## SCO1423 Glycosyl transferase, Streptomyces coelicolor

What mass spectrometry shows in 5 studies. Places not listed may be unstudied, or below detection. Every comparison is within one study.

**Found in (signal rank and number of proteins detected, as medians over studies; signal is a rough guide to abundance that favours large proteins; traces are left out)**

• cultured cells: no. 990 of 1900 (4 studies, 730 to 1200)

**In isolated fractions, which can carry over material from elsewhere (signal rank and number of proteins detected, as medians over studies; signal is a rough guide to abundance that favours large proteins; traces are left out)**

• cultured cells, 70S ribosome fraction: no. 110 of 380 (1 study)

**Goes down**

• mycelium of Streptomyces coelicolor M1152 from batch fermentations; 65 h vs 33 h after inoculation (after vs before phosphate depletion): 1.6× (n=3)
• Streptomyces coelicolor colonies grown on SFM agar; strain 2H1A vs wild type: 1.9× (n=3)
• Streptomyces coelicolor colonies grown on SFM agar; strain 2H1I vs wild type: 1.6× (n=3)
• Streptomyces coelicolor colonies grown on SFM agar; strain 9H1A vs wild type: 1.5× (n=3)
• Streptomyces coelicolor colonies grown on SFM agar; strain 9H1B vs wild type: 1.5× (n=3)